dhx15, ATP-dependent RNA helicase DHX15, Danio rerio

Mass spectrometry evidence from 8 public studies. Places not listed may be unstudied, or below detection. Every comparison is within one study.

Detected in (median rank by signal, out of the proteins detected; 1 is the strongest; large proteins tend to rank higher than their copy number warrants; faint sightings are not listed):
sperm — rank 190 of 4700 (1 study)
PAC2 cells — rank 410 of 6400 (1 study)
embryo — rank 810 of 3800 (1 study)
larva — rank 530 of 1300 (1 study)
liver — rank 1100 of 5200 (1 study)
atrium — rank 1900 of 5300 (1 study)
endothelial cells — rank 1200 of 2000 (1 study)
ventricle — rank 2000 of 5000 (1 study)
larval trunk — rank 2900 of 5700 (1 study)